## DDX19A RNA helicase, Equus caballus [A0A5F5PWQ6]

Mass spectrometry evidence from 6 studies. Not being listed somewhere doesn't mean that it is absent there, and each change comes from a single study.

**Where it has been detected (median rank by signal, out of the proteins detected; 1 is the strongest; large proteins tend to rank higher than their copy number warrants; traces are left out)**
- right ventricle  #1200 of 4600 (1 study)
- right atrium  #1300 of 4800 (1 study)
- left atrium  #1300 of 4500 (1 study)
- articular cartilage  #1200 of 3000 (1 study)
- superficial digital flexor tendon  #1600 of 4600 (1 study)
- common digital extensor tendon  #1500 of 3800 (1 study)
- deep digital flexor tendon  #1500 of 3900 (1 study)
- left ventricle  #1500 of 3600 (2 studies, 1200 to 1800)
- myofibroblasts  #1500 of 3200 (1 study)
- endometrium  #1300 of 2000 (1 study)